Plasma metabolite changes in ER+/HER2- breast cancer after about three months of fulvestrant plus enzalutamide

Women with ER-positive, HER2-negative primary breast cancer received neoadjuvant fulvestrant, an estrogen receptor degrader, together with enzalutamide, an oral androgen receptor antagonist, for four months before surgery. Lithium-heparin plasma taken at cycle 4 day 1, about three months into treatment, is compared with plasma taken at baseline before therapy. Pre- or perimenopausal women also received a gonadotropin-releasing hormone agonist for ovarian suppression. Metabolites were measured by untargeted reversed-phase LC-MS in positive ion mode.

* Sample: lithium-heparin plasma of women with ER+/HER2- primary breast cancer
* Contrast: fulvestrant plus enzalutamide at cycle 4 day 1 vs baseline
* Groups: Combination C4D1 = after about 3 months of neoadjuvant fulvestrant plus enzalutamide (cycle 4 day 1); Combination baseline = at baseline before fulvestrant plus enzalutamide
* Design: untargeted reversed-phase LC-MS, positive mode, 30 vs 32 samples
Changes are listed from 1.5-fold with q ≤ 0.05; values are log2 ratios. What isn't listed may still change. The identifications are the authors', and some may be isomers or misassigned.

Of 59 compounds tested, none was higher and 2 lower in “Combination C4D1” than in “Combination baseline”.

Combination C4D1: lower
CAR 10:1: -0.7; CAR 8:0: -0.7.

Two metabolites fall, both medium-chain acylcarnitines (decenoylcarnitine and octanoylcarnitine), which carry fatty acyl groups produced during mitochondrial beta-oxidation. The decreases are modest. Baseline and on-treatment samples come from the same trial arm, but not every patient necessarily contributed at both visits.